Arabidopsis thaliana At5g22140 – FAD/NAD(P)-binding oxidoreductase family protein

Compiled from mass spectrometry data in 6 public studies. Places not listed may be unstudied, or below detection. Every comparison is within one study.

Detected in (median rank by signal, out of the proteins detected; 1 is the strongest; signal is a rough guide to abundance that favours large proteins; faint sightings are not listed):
root: rank 2400 of 7600 (3 studies, 2400 to 4600)
leaf: rank 2200 of 4300 (1 study)

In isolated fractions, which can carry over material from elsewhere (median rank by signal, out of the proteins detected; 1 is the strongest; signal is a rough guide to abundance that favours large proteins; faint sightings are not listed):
cultured cells, clathrin-coated vesicles: rank 220 of 3400 (1 study)

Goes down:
roots of 11-day-old Arabidopsis thaliana seedlings | 10 mM KNO3 vs 1 mM KNO3, in anac mutant | 4.2x (n=3)
whole seedlings of Arabidopsis thaliana Col-0 grown 3 days in the dark | 48 h white light vs 0 h (etiolated) | 74x (n=3)